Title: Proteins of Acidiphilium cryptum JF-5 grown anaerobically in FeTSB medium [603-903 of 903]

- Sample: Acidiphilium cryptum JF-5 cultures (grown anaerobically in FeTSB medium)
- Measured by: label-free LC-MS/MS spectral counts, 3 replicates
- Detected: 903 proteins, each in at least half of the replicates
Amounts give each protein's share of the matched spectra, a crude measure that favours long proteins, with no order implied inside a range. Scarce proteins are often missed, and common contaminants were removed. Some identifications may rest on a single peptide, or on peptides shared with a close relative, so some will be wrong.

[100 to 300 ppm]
gene or accession	protein name
YP_001219990.1	hypothetical protein Acry_3228 (gi
YP_001220028.1	hypothetical protein Acry_3271 (gi
YP_001220032.1	parB-like partition protein (gi
YP_001220033.1	cobyrinic acid a,c-diamide synthase (gi
YP_001220041.1	molybdopterin oxidoreductase (gi
YP_001220069.1	CRISPR-associated Cse1 family protein (gi
YP_001220070.1	hypothetical protein Acry_3316 (gi
YP_001220202.1	ABC transporter related (gi
YP_001220206.1	extracellular ligand-binding receptor (gi
YP_001220241.1	resolvase domain-containing protein (gi
YP_001220262.1	lytic transglycosylase, catalytic (gi
YP_001220266.1	type IV secretion system family protein (gi
YP_001220286.1	hypothetical protein Acry_3544 (gi
YP_001220287.1	hypothetical protein Acry_3545 (gi
YP_001220290.1	hypothetical protein Acry_3548 (gi
YP_001220291.1	hypothetical protein Acry_3549 (gi
YP_001220306.1	MgtC/SapB transporter (gi
YP_001220355.1	hypothetical protein Acry_3620 (gi
YP_001220371.1	hypothetical protein Acry_3638 (gi
YP_001233152.1	MerR family transcriptional regulator (gi
YP_001233154.1	NAD-binding 3-hydroxyacyl-CoA dehydrogenase (gi
YP_001233158.1	ABC-type molybdate transport system periplasmic component-like protein (gi
YP_001233165.1	methylthioribulose-1-phosphate dehydratase (gi
YP_001233167.1	2,3-diketo-5-methylthio-1-phosphopentane phosphatase (gi
YP_001233183.1	hypothetical protein Acry_0035 (gi
YP_001233203.1	S-adenosyl-methyltransferase MraW (gi
YP_001233234.1	short-chain dehydrogenase/reductase SDR (gi
YP_001233240.1	RND efflux system outer membrane lipoprotein (gi
YP_001233251.1	hypothetical protein Acry_0104 (gi
YP_001233259.1	hypothetical protein Acry_0112 (gi
YP_001233275.1	porphobilinogen deaminase (gi
YP_001233283.1	RND efflux system outer membrane lipoprotein (gi
YP_001233291.1	N-acetyltransferase GCN5 (gi
YP_001233301.1	hypothetical protein Acry_0154 (gi
YP_001233312.1	surface antigen (D15) (gi
YP_001233318.1	hypothetical protein Acry_0171 (gi
YP_001233332.1	ribonucleoside-diphosphate reductase (gi
YP_001233348.1	hypothetical protein Acry_0201 (gi
YP_001233358.1	short-chain dehydrogenase/reductase SDR (gi
YP_001233367.1	VacJ family lipoprotein (gi
YP_001233389.1	iron-containing alcohol dehydrogenase (gi
YP_001233390.1	amidase (gi
YP_001233392.1	type 11 methyltransferase (gi
YP_001233397.1	ribonuclease III (gi
YP_001233399.1	acyl-CoA dehydrogenase domain-containing protein (gi
YP_001233413.1	dihydroorotase (gi
YP_001233416.1	3-oxoacyl-(acyl-carrier-protein) synthase III (gi
YP_001233471.1	PhzF family phenazine biosynthesis protein (gi
YP_001233475.1	hydrogenase expression/formation protein HypE (gi
YP_001233479.1	HupH hydrogenase expression protein (gi
YP_001233485.1	hypothetical protein Acry_0339 (gi
YP_001233498.1	rfaE bifunctional protein (gi
YP_001233505.1	phenylalanyl-tRNA synthetase subunit beta (gi
YP_001233519.1	rpsU-divergently transcribed protein (gi
YP_001233528.1	hypothetical protein Acry_0384 (gi
YP_001233537.1	phosphoribosylaminoimidazole-succinocarboxamide synthase (gi
YP_001233545.1	adenine phosphoribosyltransferase (gi
YP_001233546.1	hypothetical protein Acry_0402 (gi
YP_001233548.1	colicin V production protein (gi
YP_001233582.1	chorismate mutase (gi
YP_001233589.1	PTS system fructose subfamily transporter subunit IIA (gi
YP_001233606.1	short-chain dehydrogenase/reductase SDR (gi
YP_001233609.1	phosphogluconate dehydratase (gi
YP_001233614.1	
YP_001233618.1	MobA-like protein (gi
YP_001233619.1	D-isomer specific 2-hydroxyacid dehydrogenase (gi
YP_001233622.1	TPR repeat-containing protein (gi
YP_001233623.1	hypothetical protein Acry_0480 (gi
YP_001233637.1	3-hydroxybutyrate dehydrogenase (gi
YP_001233638.1	acetoacetate decarboxylase (gi
YP_001233656.1	HAD family hydrolase (gi
YP_001233668.1	hypothetical protein Acry_0525 (gi
YP_001233671.1	hypothetical protein Acry_0528 (gi
YP_001233681.1	glutamate--putrescine ligase (gi
YP_001233686.1	alanine dehydrogenase (gi
YP_001233700.1	hypothetical protein Acry_0557 (gi
YP_001233709.1	orotate phosphoribosyltransferase (gi
YP_001233763.1	methylisocitrate lyase (gi
YP_001233765.1	enoyl-CoA hydratase/isomerase (gi
YP_001233787.1	tartrate dehydrogenase (gi
YP_001233794.1	hypothetical protein Acry_0654 (gi
YP_001233805.1	3-methyl-2-oxobutanoate hydroxymethyltransferase (gi
YP_001233814.1	antibiotic biosynthesis monooxygenase (gi
YP_001233821.1	methyl-accepting chemotaxis sensory transducer (gi
YP_001233839.1	recombinase B (gi
YP_001233861.1	hypothetical protein Acry_0721 (gi
YP_001233865.1	Fe-S metabolism associated SufE (gi
YP_001233866.1	tyrosyl-tRNA synthetase (gi
YP_001233868.1	anhydro-N-acetylmuramic acid kinase (gi
YP_001233895.1	DNA repair protein RecN (gi
YP_001233954.1	dihydropteroate synthase (gi
YP_001233958.1	response regulator receiver protein (gi
YP_001233962.1	ribulose bisophosphate carboxylase (gi
YP_001233969.1	hypothetical protein Acry_0831 (gi
YP_001233979.1	NADH dehydrogenase (ubiquinone), 24 kDa subunit (gi
YP_001233981.1	alcohol dehydrogenase (gi
YP_001233983.1	acetyl-CoA carboxylase, carboxyl transferase subunit beta (gi
YP_001233990.1	two component transcriptional regulator (gi
YP_001233994.1	DEAD/DEAH box helicase (gi
YP_001233995.1	acyl-CoA dehydrogenase domain-containing protein (gi
YP_001234042.1	peptidase M23B (gi
YP_001234043.1	phosphoglyceromutase (gi
YP_001234046.1	peptidase M29, aminopeptidase II (gi
YP_001234047.1	threonine dehydratase (gi
YP_001234050.1	carbamoyl phosphate synthase small subunit (gi
YP_001234067.1	NADH dehydrogenase subunit I (gi
YP_001234079.1	ABC transporter-like protein (gi
YP_001234082.1	ABC transporter-like protein (gi
YP_001234087.1	sporulation domain-containing protein (gi
YP_001234088.1	beta-N-acetylhexosaminidase (gi
YP_001234105.1	lytic murein transglycosylase (gi
YP_001234158.1	UTP-glucose-1-phosphate uridylyltransferase (gi
YP_001234171.1	hypothetical protein Acry_1036 (gi
YP_001234178.1	TRAP transporter solute receptor TAXI family protein (gi
YP_001234273.1	4-hydroxythreonine-4-phosphate dehydrogenase (gi
YP_001234310.1	DNA gyrase subunit A (gi
YP_001234312.1	superoxide dismutase (gi
YP_001234341.1	hypothetical protein Acry_1210 (gi
YP_001234361.1	molybdenum cofactor biosynthesis protein C (gi
YP_001234365.1	hypothetical protein Acry_1235 (gi
YP_001234367.1	preprotein translocase subunit SecG (gi
YP_001234372.1	oxidoreductase FAD/NAD(P)-binding subunit (gi
YP_001234402.1	ribose 5-phosphate isomerase (gi
YP_001234434.1	cobalamin synthesis protein, P47K (gi
YP_001234436.1	aldo/keto reductase (gi
YP_001234437.1	GTP-binding protein TypA (gi
YP_001234456.1	phospholipase/carboxylesterase (gi
YP_001234531.1	Ferritin, Dps family protein (gi
YP_001234538.1	ATP-dependent protease ATP-binding subunit HslU (gi
YP_001234539.1	ATP-dependent protease peptidase subunit (gi
YP_001234543.1	imidazole glycerol phosphate synthase subunit HisH (gi
YP_001234549.1	iron-containing alcohol dehydrogenase (gi
YP_001234550.1	beta-lactamase domain-containing protein (gi
YP_001234553.1	short-chain dehydrogenase/reductase SDR (gi
YP_001234560.1	esterase/lipase-like protein (gi
YP_001234561.1	polyprenyl synthetase (gi
YP_001234576.1	hypothetical protein Acry_1448 (gi
YP_001234580.1	hypothetical protein Acry_1453 (gi
YP_001234584.1	thioesterase superfamily protein (gi
YP_001234586.1	aldo/keto reductase (gi
YP_001234589.1	D-lactate dehydrogenase (gi
YP_001234593.1	FMN-binding negative transcriptional regulator (gi
YP_001234594.1	3-dehydroquinate synthase (gi
YP_001234601.1	flagellar motor switch protein G (gi
YP_001234615.1	hypothetical protein Acry_1488 (gi
YP_001234619.1	methionine aminopeptidase (gi
YP_001234626.1	hypothetical protein Acry_1499 (gi
YP_001234628.1	isocitrate lyase (gi
YP_001234631.1	DNA polymerase I (gi
YP_001234632.1	hypothetical protein Acry_1505 (gi
YP_001234652.1	malonyl CoA-acyl carrier protein transacylase (gi
YP_001234657.1	2,3,4,5-tetrahydropyridine-2,6-dicarboxylate N-succinyltransferase (gi
YP_001234660.1	uroporphyrin-III C/tetrapyrrole methyltransferase (gi
YP_001234664.1	ATP--cobalamin adenosyltransferase (gi
YP_001234672.1	hypothetical protein Acry_1545 (gi
YP_001234677.1	PAS/PAC and GAF sensor-containing diguanylate cyclase/phosphodiesterase (gi
YP_001234681.1	acyl-CoA dehydrogenase domain-containing protein (gi
YP_001234703.1	aldo/keto reductase (gi
YP_001234734.1	phosphoribosylaminoimidazole carboxylase catalytic subunit (gi
YP_001234764.1	OsmC family protein (gi
YP_001234767.1	L-carnitine dehydratase/bile acid-inducible protein F (gi
YP_001234788.1	ribonuclease PH (gi
YP_001234830.1	inositol-phosphate phosphatase (gi
YP_001234831.1	hypothetical protein Acry_1708 (gi
YP_001234834.1	cobalt chelatase large subunit (gi
YP_001234838.1	enoyl-CoA hydratase/isomerase (gi
YP_001234843.1	integration host factor subunit beta (gi
YP_001234856.1	NADH:flavin oxidoreductase (gi
YP_001234882.1	inositol monophosphatase (gi
YP_001234893.1	SirA family protein (gi
YP_001234894.1	ribosomal-protein-alanine acetyltransferase (gi
YP_001234906.1	hypothetical protein Acry_1784 (gi
YP_001234908.1	processing peptidase (gi
YP_001234909.1	threonine synthase (gi
YP_001234939.1	hypothetical protein Acry_1818 (gi
YP_001234945.1	MOSC domain-containing protein (gi
YP_001234953.1	hydroxymethylbutenyl pyrophosphate reductase (gi
YP_001234954.1	1-deoxy-D-xylulose-5-phosphate synthase (gi
YP_001234957.1	radical SAM domain-containing protein (gi
YP_001234959.1	hypothetical protein Acry_1838 (gi
YP_001234970.1	protocatechuate 3,4-dioxygenase subunit beta (gi
YP_001234990.1	biotin synthase (gi
YP_001234996.1	glutamate--cysteine ligase (gi
YP_001235002.1	succinate dehydrogenase flavoprotein subunit (gi
YP_001235010.1	secretion protein HlyD family protein (gi
YP_001235012.1	uracil phosphoribosyltransferase (gi
YP_001235026.1	molybdopterin binding oxidoreductase (gi
YP_001235029.1	lytic transglycosylase (gi
YP_001235040.1	M3 family oligoendopeptidase (gi
YP_001235049.1	30S ribosomal protein S5 (gi
YP_001235053.1	30S ribosomal protein S14 (gi
YP_001235059.1	50S ribosomal protein L16 (gi
YP_001235061.1	50S ribosomal protein L22 (gi
YP_001235063.1	50S ribosomal protein L2 (gi
YP_001235079.1	glutamyl-tRNA synthetase (gi
YP_001235080.1	HAD family hydrolase (gi
YP_001235081.1	dihydroorotate dehydrogenase 2 (gi
YP_001235085.1	aldehyde dehydrogenase (gi
YP_001235104.1	hypothetical protein Acry_1984 (gi
YP_001235119.1	DNA polymerase III subunits gamma and tau (gi
YP_001235141.1	ribokinase-like domain-containing protein (gi
YP_001235150.1	2-C-methyl-D-erythritol 2,4-cyclodiphosphate synthase (gi
YP_001235155.1	two component sigma54 specific Fis family transcriptional regulator (gi
YP_001235156.1	TonB-dependent receptor (gi
YP_001235168.1	secreted (periplasmic) protein-like protein (gi
YP_001235173.1	alanine racemase domain-containing protein (gi
YP_001235204.1	protein phosphatase 2C domain-containing protein (gi
YP_001235206.1	ImcF domain-containing protein (gi
YP_001235210.1	FHA domain-containing protein (gi
YP_001235229.1	glutathione S-transferase domain-containing protein (gi
YP_001235238.1	riboflavin synthase subunit alpha (gi
YP_001235262.1	methyl-accepting chemotaxis sensory transducer (gi
YP_001235265.1	3-isopropylmalate dehydrogenase (gi
YP_001235270.1	16S rRNA processing protein RimM (gi
YP_001235274.1	NAD/NADP transhydrogenase subunit alpha-like protein (gi
YP_001235287.1	GcrA cell cycle regulator (gi
YP_001235291.1	molybdopterin binding aldehyde oxidase and xanthine dehydrogenase (gi
YP_001235302.1	glycine--tRNA ligase (gi
YP_001235308.1	spermidine synthase (gi
YP_001235333.1	periplasmic binding protein/LacI transcriptional regulator (gi
YP_001235347.1	short-chain dehydrogenase/reductase SDR (gi
YP_001235358.1	bifunctional ornithine acetyltransferase/N-acetylglutamate synthase (gi
YP_001235360.1	preprotein translocase subunit SecA (gi
YP_001235382.1	NifU family SUF system FeS assembly protein (gi
YP_001235383.1	SufS subfamily cysteine desulfurase (gi
YP_001235388.1	phosphoglycolate phosphatase (gi
YP_001235389.1	bifunctional N-acetylglucosamine-1-phosphate uridyltransferase/glucosamine-1-phosphate acetyltransferase (gi
YP_001235399.1	HpcH/HpaI aldolase (gi
YP_001235431.1	ABC-type sugar transport system periplasmic component-like protein (gi
YP_001235482.1	periplasmic solute binding protein (gi
YP_001235485.1	hydroxypyruvate reductase (gi
YP_001235489.1	lysine 2,3-aminomutase YodO family protein (gi
YP_001235492.1	acetyl-CoA carboxylase biotin carboxylase subunit (gi
YP_001235495.1	oxidoreductase alpha (molybdopterin) subunit (gi
YP_001235510.1	acetyl-CoA acetyltransferase (gi
YP_001235516.1	parB-like partition protein (gi
YP_001235522.1	hypothetical protein Acry_2409 (gi
YP_001235525.1	hypothetical protein Acry_2412 (gi
YP_001235542.1	hydroxypyruvate isomerase (gi
YP_001235545.1	NAD-binding 6-phosphogluconate dehydrogenase (gi
YP_001235560.1	UDP-N-acetylglucosamine acyltransferase (gi
YP_001235571.1	putative ABC transporter ATP-binding protein (gi
YP_001235574.1	AMP-dependent synthetase and ligase (gi
YP_001235586.1	uroporphyrinogen decarboxylase (gi
YP_001235603.1	hypothetical protein Acry_2492 (gi
YP_001235606.1	signal recognition particle-docking protein FtsY (gi
YP_001235644.1	polyphosphate kinase (gi
YP_001235647.1	phosphoribosylformylglycinamidine cyclo-ligase (gi
YP_001235651.1	acetylornithine transaminase protein (gi
YP_001235663.1	uridylate kinase (gi
YP_001235667.1	1-deoxy-D-xylulose 5-phosphate reductoisomerase (gi
YP_001235697.1	hypothetical protein Acry_2587 (gi
YP_001235709.1	short-chain dehydrogenase/reductase SDR (gi
YP_001235713.1	short-chain dehydrogenase/reductase SDR (gi
YP_001235739.1	pyridoxine 5'-phosphate synthase (gi
YP_001235744.1	type 11 methyltransferase (gi
YP_001235761.1	phosphoserine aminotransferase (gi
YP_001235766.1	methylenetetrahydrofolate dehydrogenase (gi
YP_001235768.1	hypothetical protein Acry_2658 (gi
YP_001235788.1	hypothetical protein Acry_2678 (gi
YP_001235793.1	hypothetical protein Acry_2683 (gi
YP_001235797.1	phosphatidylserine decarboxylase (gi
YP_001235805.1	pyruvate carboxyltransferase (gi
YP_001235807.1	3-hydroxyisobutyrate dehydrogenase (gi
YP_001235815.1	methyl-accepting chemotaxis sensory transducer (gi
YP_001235818.1	CheA signal transduction histidine kinase (gi
YP_001235819.1	putative CheW protein (gi
YP_001235821.1	chemotaxis-specific methylesterase (gi
YP_001235823.1	MCP proteins methylation stimulator CheD (gi
YP_001235824.1	hypothetical protein Acry_2714 (gi
YP_001235861.1	elongation factor G (gi
YP_001235873.1	DSBA oxidoreductase (gi
YP_001235877.1	formate--tetrahydrofolate ligase (gi
YP_001235889.1	3-hydroxyacyl-CoA dehydrogenase (gi
YP_001235895.1	tRNA synthetase (gi
YP_001235900.1	Pyrrolo-quinoline quinone (gi
YP_001235902.1	cytochrome c, class I (gi
YP_001235958.1	alpha/beta hydrolase fold protein (gi
YP_001235963.1	cytochrome c assembly protein (gi
YP_001235964.1	alkyl hydroperoxide reductase (gi
YP_001235965.1	cytochrome C biogenesis protein (gi
YP_001235966.1	cytochrome c biogenesis factor-like protein (gi
YP_001235976.1	alcohol dehydrogenase (gi
YP_001235982.1	replicative DNA helicase (gi
YP_001235985.1	transport protein RbsD/FucU (gi
YP_001235991.1	NADH:flavin oxidoreductase (gi
YP_001236010.1	biopolymer transport protein ExbD/TolR (gi
YP_001236016.1	hypothetical protein Acry_2907 (gi
YP_001236059.1	phosphate uptake regulator PhoU (gi
YP_001236081.1	hypothetical protein Acry_2972 (gi
YP_001236102.1	hypothetical protein Acry_2993 (gi
YP_001236128.1	adenylosuccinate lyase (gi
YP_001236130.1	methylmalonate-semialdehyde dehydrogenase (gi
YP_001236138.1	enoyl-(acyl-carrier-protein)-like protein (gi
YP_001236139.1	poly-beta-hydroxybutyrate polymerase domain-containing protein (gi
YP_001236155.1	hypothetical protein Acry_3047 (gi
YP_001236161.1	hypothetical protein Acry_3053 (gi
YP_001236162.1	phosphoesterase (gi
YP_001236168.1	nitrilase/cyanide hydratase and apolipoprotein N-acyltransferase (gi
YP_001236174.1	LysR family transcriptional regulator (gi
YP_001236189.1	hypothetical protein Acry_3082 (gi